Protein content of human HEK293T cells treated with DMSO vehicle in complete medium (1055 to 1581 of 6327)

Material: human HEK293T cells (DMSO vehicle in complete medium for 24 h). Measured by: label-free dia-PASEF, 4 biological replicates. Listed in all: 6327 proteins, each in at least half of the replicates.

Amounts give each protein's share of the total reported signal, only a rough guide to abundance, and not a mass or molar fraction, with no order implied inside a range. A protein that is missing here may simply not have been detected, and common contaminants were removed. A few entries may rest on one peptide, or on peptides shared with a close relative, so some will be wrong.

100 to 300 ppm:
AAMP (Angio-associated migratory cell protein); ABCE1 (ATP-binding cassette sub-family E member 1); ABI1 (Abl interactor 1); AFF4 (AF4/FMR2 family member 4); AK1 (Adenylate kinase isoenzyme 1); ANKRD17 (Ankyrin repeat domain-containing protein 17); ANXA2 (Annexin A2); API5 (Apoptosis inhibitor 5); ARF1 (ADP-ribosylation factor 1); ARFGAP1 (ADP-ribosylation factor GTPase-activating protein 1); ARL6IP4 (ADP-ribosylation factor-like protein 6-interacting protein 4); ARPC1A (Actin-related protein 2/3 complex subunit 1A); ATP1A1 (Sodium/potassium-transporting ATPase subunit alpha-1); ATRX (Transcriptional regulator ATRX); BAD (Bcl2-associated agonist of cell death); BAG6 (Large proline-rich protein BAG6); BCCIP (BRCA2 and CDKN1A-interacting protein); BCL10 (B-cell lymphoma/leukemia 10); BCOR (BCL-6 corepressor); BCORL1 (BCL-6 corepressor-like protein 1); BIRC5 (Baculoviral IAP repeat-containing protein 5); BLOC1S3 (Biogenesis of lysosome-related organelles complex 1 subunit 3).
BOLA3 (BolA-like protein 3); BORCS7 (BLOC-1-related complex subunit 7); BUB3 (Mitotic checkpoint protein BUB3); C5orf24 (UPF0461 protein C5orf24); CACYBP (Calcyclin-binding protein); CBFB (Core-binding factor subunit beta); CCDC22 (Coiled-coil domain-containing protein 22); CCDC50 (Coiled-coil domain-containing protein 50); CCDC85C (Coiled-coil domain-containing protein 85C); CCDC9 (Coiled-coil domain-containing protein 9); CCT4 (T-complex protein 1 subunit delta); CCT6A (T-complex protein 1 subunit zeta); CDC26 (Anaphase-promoting complex subunit CDC26); CDK2AP1 (Cyclin-dependent kinase 2-associated protein 1); CEP43 (Centrosomal protein 43); CETN3 (Centrin-3); CHCHD1 (Small ribosomal subunit protein mS37); CHCHD5 (Coiled-coil-helix-coiled-coil-helix domain-containing protein 5); CHORDC1 (Cysteine and histidine-rich domain-containing protein 1); CHURC1 (Protein Churchill); CNOT3 (CCR4-NOT transcription complex subunit 3); CNPY3 (Protein canopy homolog 3).
CRTC1 (CREB-regulated transcription coactivator 1); CSDE1 (Cold shock domain-containing protein E1); CWC27 (Spliceosome-associated protein CWC27 homolog); DDA1 (DET1- and DDB1-associated protein 1); DDAH2 (Putative hydrolase DDAH2); DDX1 (ATP-dependent RNA helicase DDX1); DDX46 (Probable ATP-dependent RNA helicase DDX46); DHX15 (ATP-dependent RNA helicase DHX15); DHX38 (Pre-mRNA-splicing factor ATP-dependent RNA helicase PRP16); DIDO1 (Death-inducer obliterator 1); DNAJC17 (DnaJ homolog subfamily C member 17); DRAP1 (Dr1-associated corepressor); DYNC1I2 (Cytoplasmic dynein 1 intermediate chain 2); EBNA1BP2 (Probable rRNA-processing protein EBP2); ECHS1 (Enoyl-CoA hydratase, mitochondrial); EIF2S2 (Eukaryotic translation initiation factor 2 subunit 2); EIF3CL (Eukaryotic translation initiation factor 3 subunit C-like protein); EIF3D (Eukaryotic translation initiation factor 3 subunit D); EIF3I (Eukaryotic translation initiation factor 3 subunit I); EIF4ENIF1 (Eukaryotic translation initiation factor 4E transporter); ELAVL1 (ELAV-like protein 1); ELOC (Elongin-C).
EPB41L3 (Band 4.1-like protein 3); EPRS1 (Bifunctional glutamate/proline--tRNA ligase); FDX2 (Ferredoxin-2, mitochondrial); FKBP4 (Peptidyl-prolyl cis-trans isomerase FKBP4); FKBP7 (Peptidyl-prolyl cis-trans isomerase FKBP7); FSAF1 (40S small subunit processome assembly factor 1); FTSJ3 (pre-rRNA 2'-O-ribose RNA methyltransferase FTSJ3); G3BP2 (Ras GTPase-activating protein-binding protein 2); GCC2 (GRIP and coiled-coil domain-containing protein 2); GDI2 (Rab GDP dissociation inhibitor beta); GET4 (Golgi to ER traffic protein 4 homolog); GGH (Gamma-glutamyl hydrolase); GID8 (Glucose-induced degradation protein 8 homolog); GIGYF2 (GRB10-interacting GYF protein 2); GLOD4 (Glyoxalase domain-containing protein 4); GLRX (Glutaredoxin-1); GLRX3 (Glutaredoxin-3); GOLGB1 (Golgin subfamily B member 1); GORASP2 (Golgi reassembly-stacking protein 2); GPHN (Gephyrin); HBS1L (HBS1-like protein); HDDC2 (5'-deoxynucleotidase HDDC2).
HMG20A (High mobility group protein 20A); HNRNPUL1 (Heterogeneous nuclear ribonucleoprotein U-like protein 1); HP1BP3 (Heterochromatin protein 1-binding protein 3); HSPA4L (Heat shock 70 kDa protein 4L); HYOU1 (Hypoxia up-regulated protein 1); IRF2BP1 (Interferon regulatory factor 2-binding protein 1); JMJD1C (Probable JmjC domain-containing histone demethylation protein 2C); KNOP1 (Lysine-rich nucleolar protein 1); KNSTRN (Small kinetochore-associated protein); KPNA2 (Importin subunit alpha-1); KPNA6 (Importin subunit alpha-7); LARP4B (La-related protein 4B); LIMD1 (LIM domain-containing protein 1); LSM14B (Protein LSM14 homolog B); LYAR (Cell growth-regulating nucleolar protein); MAPRE2 (Microtubule-associated protein RP/EB family member 2); MAPT (Microtubule-associated protein tau); MAVS (Mitochondrial antiviral-signaling protein); MBNL1 (Muscleblind-like protein 1); MECP2 (Methyl-CpG-binding protein 2); MED21 (Mediator of RNA polymerase II transcription subunit 21); MED28 (Mediator of RNA polymerase II transcription subunit 28).
MED29 (Mediator of RNA polymerase II transcription subunit 29); MED9 (Mediator of RNA polymerase II transcription subunit 9); MRPL49 (Large ribosomal subunit protein mL49); MRPS31 (Small ribosomal subunit protein mS31); MSH6 (DNA mismatch repair protein Msh6); MSN (Moesin); MXRA7 (Matrix-remodeling-associated protein 7); MYBBP1A (Myb-binding protein 1A); MZT1 (Mitotic-spindle organizing protein 1); NAA10 (N-alpha-acetyltransferase 10); NCBP3 (Nuclear cap-binding protein subunit 3); NCOA6 (Nuclear receptor coactivator 6); NDRG1 (Protein NDRG1); NDUFA5 (NADH dehydrogenase [ubiquinone] 1 alpha subcomplex subunit 5); NDUFS8 (NADH dehydrogenase [ubiquinone] iron-sulfur protein 8, mitochondrial); NDUFV3 (NADH dehydrogenase [ubiquinone] flavoprotein 3, mitochondrial); NELFA (Negative elongation factor A); NFATC2IP (NFATC2-interacting protein); NHERF2 (Na(+)/H(+) exchange regulatory cofactor NHE-RF2); NKAP (NF-kappa-B-activating protein); NOPCHAP1 (NOP protein chaperone 1); NOTCH2 (Neurogenic locus notch homolog protein 2).
NRBF2 (Nuclear receptor-binding factor 2); NSRP1 (Nuclear speckle splicing regulatory protein 1); NUBP1 (Cytosolic Fe-S cluster assembly factor NUBP1); NUMA1 (Nuclear mitotic apparatus protein 1); NUP93 (Nuclear pore complex protein Nup93); OGFR (Opioid growth factor receptor); OSTF1 (Osteoclast-stimulating factor 1); PA2G4 (Proliferation-associated protein 2G4); PAGR1 (PAXIP1-associated glutamate-rich protein 1); PAIP2B (Polyadenylate-binding protein-interacting protein 2B); PAPSS1 (Bifunctional 3'-phosphoadenosine 5'-phosphosulfate synthase 1); PCLAF (PCNA-associated factor); PDIA6 (Protein disulfide-isomerase A6); PDLIM7 (PDZ and LIM domain protein 7); PHACTR4 (Phosphatase and actin regulator 4); PHF23 (PHD finger protein 23); PHLDB1 (Pleckstrin homology-like domain family B member 1); PIH1D1 (PIH1 domain-containing protein 1); PJA2 (E3 ubiquitin-protein ligase Praja-2); PMF1 (Polyamine-modulated factor 1); PNISR (Arginine/serine-rich protein PNISR); POLR2J2 (DNA-directed RNA polymerase II subunit RPB11-b1).
POLR2M (DNA-directed RNA polymerase II subunit GRINL1A); POLR3K (DNA-directed RNA polymerase III subunit RPC10); PPIB (Peptidyl-prolyl cis-trans isomerase B); PPP1R10 (Serine/threonine-protein phosphatase 1 regulatory subunit 10); PPP1R11 (E3 ubiquitin-protein ligase PPP1R11); PRDX4 (Peroxiredoxin-4); PRKDC (DNA-dependent protein kinase catalytic subunit); PRR12 (Proline-rich protein 12); PSAT1 (Phosphoserine aminotransferase); PSMA1 (Proteasome subunit alpha type-1); PSMD1 (26S proteasome non-ATPase regulatory subunit 1); PSME1 (Proteasome activator complex subunit 1); PUS7 (Pseudouridylate synthase 7 homolog); Q6ZSR9 (Uncharacterized protein FLJ45252); QRICH1 (Transcriptional regulator QRICH1); RANBP2 (E3 SUMO-protein ligase RanBP2); RANGRF (Ran guanine nucleotide release factor); RBBP6 (E3 ubiquitin-protein ligase RBBP6); RBM10 (RNA-binding protein 10); RBM26 (RNA-binding protein 26); RBMS2 (RNA-binding motif, single-stranded-interacting protein 2); RCHY1 (RING finger and CHY zinc finger domain-containing protein 1).
RING1 (E3 ubiquitin-protein ligase RING1); RNF7 (RING-box protein 2); RNH1 (Ribonuclease inhibitor); RPAP3 (RNA polymerase II-associated protein 3); RPL10 (Large ribosomal subunit protein uL16); RPL10A (Large ribosomal subunit protein uL1); RPL13A (Large ribosomal subunit protein uL13); RPL14 (Large ribosomal subunit protein eL14); RPL18 (Large ribosomal subunit protein eL18); RPL21 (Large ribosomal subunit protein eL21); RPL27 (Large ribosomal subunit protein eL27); RPL32 (Large ribosomal subunit protein eL32); RPL5 (Large ribosomal subunit protein uL18); RPL9 (Large ribosomal subunit protein uL6); RPRD1B (Regulation of nuclear pre-mRNA domain-containing protein 1B); RPS11 (Small ribosomal subunit protein uS17); RPS15A (Small ribosomal subunit protein uS8); RPS2 (Small ribosomal subunit protein uS5); RPS24 (Small ribosomal subunit protein eS24); RPS27 (Small ribosomal subunit protein eS27); RPS27L (Ribosomal protein eS27-like); RSL1D1 (Ribosomal L1 domain-containing protein 1).
S100A10 (Protein S100-A10); SCAF1 (Splicing factor, arginine/serine-rich 19); SCAF8 (SR-related and CTD-associated factor 8); SELENOM (Selenoprotein M); SERF2 (Small EDRK-rich factor 2); SF3A1 (Splicing factor 3A subunit 1); SF3B3 (Splicing factor 3B subunit 3); SF3B4 (Splicing factor 3B subunit 4); SIN3A (Paired amphipathic helix protein Sin3a); SLC39A10 (Zinc transporter ZIP10); SLC7A6OS (Probable RNA polymerase II nuclear localization protein SLC7A6OS); SMN1 (Survival motor neuron protein); SNAP23 (Synaptosomal-associated protein 23); SNRPB2 (U2 small nuclear ribonucleoprotein B''); SNRPD3 (Small nuclear ribonucleoprotein Sm D3); SNX3 (Sorting nexin-3); SPINDOC (Spindlin interactor and repressor of chromatin-binding protein); SREK1IP1 (Protein SREK1IP1); SRXN1 (Sulfiredoxin-1); STRAP (Serine-threonine kinase receptor-associated protein); STX12 (Syntaxin-12); SUPT4H1 (Transcription elongation factor SPT4).
TACC1 (Transforming acidic coiled-coil-containing protein 1); TAF10 (Transcription initiation factor TFIID subunit 10); TAF7 (Transcription initiation factor TFIID subunit 7); TCEAL1 (Transcription elongation factor A protein-like 1); THTPA (Thiamine-triphosphatase); TIPIN (TIMELESS-interacting protein); TLK2 (Serine/threonine-protein kinase tousled-like 2); TMA16 (Translation machinery-associated protein 16); TMF1 (TATA element modulatory factor); TOMM22 (Mitochondrial import receptor subunit TOM22 homolog); TP53 (Cellular tumor antigen p53); TP53BP1 (TP53-binding protein 1); TRAFD1 (TRAF-type zinc finger domain-containing protein 1); TRIP6 (Thyroid receptor-interacting protein 6); TRMT112 (Multifunctional methyltransferase subunit TRM112-like protein); UBA1 (Ubiquitin-like modifier-activating enzyme 1); UFD1 (Ubiquitin recognition factor in ER-associated degradation protein 1); UNK (RING finger protein unkempt homolog); UPF1 (Regulator of nonsense transcripts 1); URM1 (Ubiquitin-related modifier 1); USF2 (Upstream stimulatory factor 2); USP54 (Ubiquitin carboxyl-terminal hydrolase 54).
VDAC2 (Non-selective voltage-gated ion channel VDAC2); VTA1 (Vacuolar protein sorting-associated protein VTA1 homolog); WASL (Actin nucleation-promoting factor WASL); WDHD1 (WD repeat and HMG-box DNA-binding protein 1); YTHDF3 (YTH domain-containing family protein 3); ZC3H13 (Zinc finger CCCH domain-containing protein 13); ZNF330 (Zinc finger protein 330); ZNF346 (Zinc finger protein 346); ZNF638 (Zinc finger protein 638); ZNF768 (Zinc finger protein 768); ZNF787 (Zinc finger protein 787).

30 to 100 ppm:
ABRACL (Costars family protein ABRACL); ABRAXAS2 (BRISC complex subunit Abraxas 2); ADI1 (Acireductone dioxygenase); AGA (N(4)-(beta-N-acetylglucosaminyl)-L-asparaginase); AHCY (Adenosylhomocysteinase); AKAP13 (A-kinase anchor protein 13); ALDH9A1 (4-trimethylaminobutyraldehyde dehydrogenase); AMPH (Amphiphysin).
ANAPC13 (Anaphase-promoting complex subunit 13); ANKHD1 (Ankyrin repeat and KH domain-containing protein 1); APEX1 (DNA repair nuclease/redox regulator APEX1); ARF5 (ADP-ribosylation factor 5); ARFGAP2 (ADP-ribosylation factor GTPase-activating protein 2); ARHGAP17 (Rho GTPase-activating protein 17); ARHGEF2 (Rho guanine nucleotide exchange factor 2); ARIH1 (E3 ubiquitin-protein ligase ARIH1).
ARPIN (Arpin); ATG3 (Ubiquitin-like-conjugating enzyme ATG3); ATIC (Bifunctional purine biosynthesis protein ATIC); ATP5F1B (ATP synthase F(1) complex subunit beta, mitochondrial); ATP5ME (ATP synthase F(0) complex subunit e, mitochondrial); ATP6V1F (V-type proton ATPase subunit F); AVEN (Cell death regulator Aven); BAIAP2 (BAR/IMD domain-containing adapter protein 2).
BBLN (Bublin coiled-coil protein); BORCS6 (BLOC-1-related complex subunit 6); BRD4 (Bromodomain-containing protein 4); BRK1 (Protein BRICK1); C1orf198 (Uncharacterized protein C1orf198); C1orf50 (Uncharacterized protein C1orf50); C2orf49 (Ashwin); CASC3 (Protein CASC3).
CBL (E3 ubiquitin-protein ligase CBL); CBS (Cystathionine beta-synthase); CCAR1 (Cell division cycle and apoptosis regulator protein 1); CCDC137 (Coiled-coil domain-containing protein 137); CCDC59 (Thyroid transcription factor 1-associated protein 26); CCNT1 (Cyclin-T1); CCNT2 (Cyclin-T2); CCT6B (T-complex protein 1 subunit zeta-2).
CCT7 (T-complex protein 1 subunit eta); CDC42EP1 (Cdc42 effector protein 1); CDC42EP2 (Cdc42 effector protein 2); CDC42EP4 (Cdc42 effector protein 4); CDCA5 (Sororin); CDKN2AIPNL (CDKN2AIP N-terminal-like protein); CENPF (Centromere protein F); CEP55 (Centrosomal protein of 55 kDa).
CHD8 (Chromodomain-helicase-DNA-binding protein 8); CIAO2B (Cytosolic iron-sulfur assembly component 2B); CKAP4 (Cytoskeleton-associated protein 4); CKMT1A (Creatine kinase U-type, mitochondrial); CLASRP (CLK4-associating serine/arginine rich protein); CLIC1 (Chloride intracellular channel protein 1); CLSPN (Claspin); COPS9 (COP9 signalosome complex subunit 9).
CPLX1 (Complexin-1); CRCP (DNA-directed RNA polymerase III subunit RPC9); CRTC2 (CREB-regulated transcription coactivator 2); CSNK1E (Casein kinase I isoform epsilon); CTNND1 (Catenin delta-1); CTSC (Dipeptidyl peptidase 1); CTTNBP2NL (CTTNBP2 N-terminal-like protein); CUL4B (Cullin-4B).
DACH1 (Dachshund homolog 1); DCTN6 (Dynactin subunit 6); DDRGK1 (DDRGK domain-containing protein 1); DDX23 (Probable ATP-dependent RNA helicase DDX23); DDX42 (ATP-dependent RNA helicase DDX42); DDX5 (Probable ATP-dependent RNA helicase DDX5); DLGAP5 (Disks large-associated protein 5); DNAJA1 (DnaJ homolog subfamily A member 1).
DNAJA2 (DnaJ homolog subfamily A member 2); DNAJB2 (DnaJ homolog subfamily B member 2); DNAJC12 (DnaJ homolog subfamily C member 12); DYNC1H1 (Cytoplasmic dynein 1 heavy chain 1); E2F4 (Transcription factor E2F4); EAF1 (ELL-associated factor 1); EDC4 (Enhancer of mRNA-decapping protein 4); EFTUD2 (116 kDa U5 small nuclear ribonucleoprotein component).
EIF5 (Eukaryotic translation initiation factor 5); ELOF1 (Transcription elongation factor 1 homolog); ERCC6L (DNA excision repair protein ERCC-6-like); EXOSC10 (Exosome complex component 10); EYA3 (Protein phosphatase EYA3); F11R (Junctional adhesion molecule A); FAM168B (Myelin-associated neurite-outgrowth inhibitor); FAM184A (Protein FAM184A).
FBL (rRNA 2'-O-methyltransferase fibrillarin); FGFR1OP2 (FGFR1 oncogene partner 2); FLNA (Filamin-A); FNBP1 (Formin-binding protein 1); FOXK1 (Forkhead box protein K1); GAR1 (H/ACA ribonucleoprotein complex subunit 1); GARS1 (Glycine--tRNA ligase); GATD3 (Glutamine amidotransferase-like class 1 domain-containing protein 3, mitochondrial).
GNS (N-acetylglucosamine-6-sulfatase); GPATCH11 (G patch domain-containing protein 11); GPI (Glucose-6-phosphate isomerase); GPKOW (G-patch domain and KOW motifs-containing protein); GPRASP2 (G-protein coupled receptor-associated sorting protein 2); GRSF1 (G-rich sequence factor 1); GTF2B (Transcription initiation factor IIB); GTF2F2 (General transcription factor IIF subunit 2).
GTF2I (General transcription factor II-I); H2AC21 (Histone H2A type 2-B); H3C1/H3-3A/H3-4/… (Histone H3.1); HDLBP (Vigilin); HNRNPH2 (Heterogeneous nuclear ribonucleoprotein H2); HOXB9 (Homeobox protein Hox-B9); IFT27 (Intraflagellar transport protein 27 homolog); IGBP1 (Immunoglobulin-binding protein 1).
IGF2BP1 (Insulin-like growth factor 2 mRNA-binding protein 1); IPO5 (Importin-5); IPO7 (Importin-7); ITGB1 (Integrin beta-1); JUN (Transcription factor Jun); KAT8 (Histone acetyltransferase KAT8); KCMF1 (E3 ubiquitin-protein ligase KCMF1); KDM3B (Lysine-specific demethylase 3B).
KIAA1191 (Putative monooxygenase p33MONOX); KIAA1671 (Uncharacterized protein KIAA1671); KLC1 (Kinesin light chain 1); KPNA3 (Importin subunit alpha-4); LIN28B (Protein lin-28 homolog B); LSM1 (U6 snRNA-associated Sm-like protein LSm1); LSM6 (U6 snRNA-associated Sm-like protein LSm6); LUZP1 (Leucine zipper protein 1).
LYRM7 (Complex III assembly factor LYRM7); LZTFL1 (Leucine zipper transcription factor-like protein 1); MAGI3 (Membrane-associated guanylate kinase, WW and PDZ domain-containing protein 3); MAP7D1 (MAP7 domain-containing protein 1); MAP7D2 (MAP7 domain-containing protein 2); MARS1 (Methionine--tRNA ligase, cytoplasmic); MEAF6 (Chromatin modification-related protein MEAF6); MED10 (Mediator of RNA polymerase II transcription subunit 10).
METTL3 (N(6)-adenosine-methyltransferase catalytic subunit METTL3); MIA3 (Transport and Golgi organization protein 1 homolog); MIS18A (Protein Mis18-alpha); MNAT1 (CDK-activating kinase assembly factor MAT1); MRRF (Ribosome-recycling factor, mitochondrial); MRTFB (Myocardin-related transcription factor B); MSRB2 (Methionine-R-sulfoxide reductase B2, mitochondrial); MTAP (S-methyl-5'-thioadenosine phosphorylase).
MTHFD1 (C-1-tetrahydrofolate synthase, cytoplasmic); MYDGF (Myeloid-derived growth factor); NAPG (Gamma-soluble NSF attachment protein); NBN (Nibrin); NCOR1 (Nuclear receptor corepressor 1); NDRG2 (Protein NDRG2); NDUFB10 (NADH dehydrogenase [ubiquinone] 1 beta subcomplex subunit 10); NDUFS5 (NADH dehydrogenase [ubiquinone] iron-sulfur protein 5).
NECAP2 (Adaptin ear-binding coat-associated protein 2); NEFL (Neurofilament light polypeptide); NIPBL (Nipped-B-like protein); NOL8 (Nucleolar protein 8); NOP14 (Nucleolar protein 14); NOP53 (Ribosome biogenesis protein NOP53); NOSIP (Nitric oxide synthase-interacting protein); NUP107 (Nuclear pore complex protein Nup107).
NUP43 (Nucleoporin Nup43); OCLN (Occludin); PALM2AKAP2 (PALM2-AKAP2 fusion protein); PARD3 (Partitioning defective 3 homolog); PAXX (Protein PAXX); PCM1 (Pericentriolar material 1 protein); PDLIM2 (PDZ and LIM domain protein 2); PDRG1 (p53 and DNA damage-regulated protein 1).
PDS5A (Sister chromatid cohesion protein PDS5 homolog A); PHB1 (Prohibitin 1); PHF10 (PHD finger protein 10); PHF14 (PHD finger protein 14); PHF3 (PHD finger protein 3); PICALM (Phosphatidylinositol-binding clathrin assembly protein); PIR (Pirin); PKNOX2 (Homeobox protein PKNOX2).
POLD3 (DNA polymerase delta subunit 3); POLR1H (DNA-directed RNA polymerase I subunit RPA12); POM121C (Nuclear envelope pore membrane protein POM 121C); POMP (Proteasome maturation protein); PPFIA1 (Liprin-alpha-1); PPIH (Peptidyl-prolyl cis-trans isomerase H); PPP1R8 (Nuclear inhibitor of protein phosphatase 1); PPP6R3 (Serine/threonine-protein phosphatase 6 regulatory subunit 3).
PRKRIP1 (PRKR-interacting protein 1); PRMT1 (Protein arginine N-methyltransferase 1); PRP4K (Serine/threonine-protein kinase PRP4 homolog); PRPF3 (U4/U6 small nuclear ribonucleoprotein Prp3); PSMB1 (Proteasome subunit beta type-1); PSMD10 (26S proteasome non-ATPase regulatory subunit 10); PSMD13 (26S proteasome non-ATPase regulatory subunit 13); PTTG1 (Securin).
PWP1 (Periodic tryptophan protein 1 homolog); RAB11FIP1 (Rab11 family-interacting protein 1); RAB14 (Ras-related protein Rab-14); RABEP2 (Rab GTPase-binding effector protein 2); RALY (RNA-binding protein Raly); RANBP9 (Ran-binding protein 9); RBM39 (RNA-binding protein 39); RBM6 (RNA-binding protein 6).
RBMS1 (RNA-binding motif, single-stranded-interacting protein 1); RFC1 (Replication factor C subunit 1); RGS10 (Regulator of G-protein signaling 10); RILPL1 (RILP-like protein 1); RNF214 (RING finger protein 214); RNF220 (E3 ubiquitin-protein ligase RNF220); RPL28 (Large ribosomal subunit protein eL28); RPL37A (Large ribosomal subunit protein eL43).
RPRD1A (Regulation of nuclear pre-mRNA domain-containing protein 1A); RPS17 (Small ribosomal subunit protein eS17); RPS19BP1 (Active regulator of SIRT1); RSL24D1 (Probable ribosome biogenesis protein RLP24); RTF2 (Replication termination factor 2); RUFY1 (RUN and FYVE domain-containing protein 1); RUVBL2 (RuvB-like 2); RWDD4 (RWD domain-containing protein 4).
RYBP (RING1 and YY1-binding protein); SAP18 (Histone deacetylase complex subunit SAP18); SARS1 (Serine--tRNA ligase, cytoplasmic); SDCBP (Syntenin-1); SETDB1 (Histone-lysine N-methyltransferase SETDB1); SIKE1 (Suppressor of IKBKE 1); SLAIN2 (SLAIN motif-containing protein 2); SLC16A1 (Monocarboxylate transporter 1).
SLC1A5 (Neutral amino acid transporter B(0)); SLC3A2 (Amino acid transporter heavy chain SLC3A2); SLC4A1AP (Kanadaptin); SLITRK5 (SLIT and NTRK-like protein 5); SLK (STE20-like serine/threonine-protein kinase); SLTM (SAFB-like transcription modulator); SLU7 (Pre-mRNA-splicing factor SLU7); SMARCA5 (SWI/SNF-related matrix-associated actin-dependent regulator of chromatin subfamily A member 5).
SNCB (Beta-synuclein); SNRNP200 (U5 small nuclear ribonucleoprotein 200 kDa helicase); SPART (Spartin); SPTAN1 (Spectrin alpha chain, non-erythrocytic 1); SQSTM1 (Sequestosome-1); SRA1 (Steroid receptor RNA activator 1); STX7 (Syntaxin-7); SUPT5H (Transcription elongation factor SPT5).
TACC2 (Transforming acidic coiled-coil-containing protein 2); TAX1BP3 (Tax1-binding protein 3); TCERG1 (Transcription elongation regulator 1); TFIP11 (Tuftelin-interacting protein 11); THOC7 (THO complex subunit 7); TJAP1 (Tight junction-associated protein 1); TJP1 (Tight junction protein 1); TKT (Transketolase).
TMEM263 (Transmembrane protein 263); TOMM20 (Mitochondrial import receptor subunit TOM20 homolog); TOMM6 (Mitochondrial import receptor subunit TOM6 homolog); TOP2A (DNA topoisomerase 2-alpha); TPPP3 (Tubulin polymerization-promoting protein family member 3); TRMT1L (tRNA (guanine(27)-N(2))-dimethyltransferase); TUBA1A (Tubulin alpha-1A chain); UBE2N (Ubiquitin-conjugating enzyme E2 N).
UBFD1 (Ubiquitin domain-containing protein UBFD1); UVRAG (UV radiation resistance-associated gene protein); VAMP3 (Vesicle-associated membrane protein 3); VASP (Vasodilator-stimulated phosphoprotein); WASF1 (Actin-binding protein WASF1); WIPF1 (WAS/WASL-interacting protein family member 1); WIPF2 (WAS/WASL-interacting protein family member 2); ZC3HAV1 (Zinc finger CCCH-type antiviral protein 1).
ZFP91 (E3 ubiquitin-protein ligase ZFP91); ZFR (Zinc finger RNA-binding protein); ZNF143 (Zinc finger protein 143); ZNF148 (Zinc finger protein 148); ZNF24 (Zinc finger protein 24); ZNF281 (Zinc finger protein 281); ZNF324 (Zinc finger protein 324A); ZNF358 (Zinc finger protein 358).
ZNF579 (Zinc finger protein 579); ZNF593 (Zinc finger protein 593).